**Oryza sativa Expressed protein (LOC_Os11g02630)**

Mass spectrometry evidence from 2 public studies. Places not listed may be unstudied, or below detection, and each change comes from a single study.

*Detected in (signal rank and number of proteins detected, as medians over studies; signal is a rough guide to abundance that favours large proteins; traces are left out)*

  leaf (Oryza sativa with Magnaporthe oryzae): #540 of 2300 (1 study)
  shoot: #2300 of 4300 (1 study)
  shoot (Oryza sativa with Rhizoctonia solani): #2600 of 4300 (1 study)

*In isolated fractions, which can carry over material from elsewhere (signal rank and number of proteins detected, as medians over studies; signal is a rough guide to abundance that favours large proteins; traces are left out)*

  shoot, extracellular vesicles (Oryza sativa with Rhizoctonia solani): #480 of 3300 (1 study)
  shoot, extracellular vesicles: #570 of 3900 (1 study)